heat shock 70 kDa protein 4 (XP_005661711.1) in Sus scrofa

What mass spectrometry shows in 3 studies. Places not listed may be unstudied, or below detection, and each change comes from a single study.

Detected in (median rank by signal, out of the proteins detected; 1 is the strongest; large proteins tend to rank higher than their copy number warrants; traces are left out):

- muscle satellite cells — rank 290 of 2700 (1 study)
- skeletal muscle — rank 370 of 1800 (2 studies, 360 to 380)
- skeletal muscle (thigh) — rank 400 of 1700 (1 study)
- skeletal muscle (upper arm) — rank 390 of 1600 (1 study)
- heart — rank 500 of 1700 (1 study)
- triceps brachii muscle — rank 590 of 950 (1 study)

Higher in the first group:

- skeletal muscle of domestic pigs; DMD exon 52 deletion vs wild type, 4 months old: 3.9× (n=4)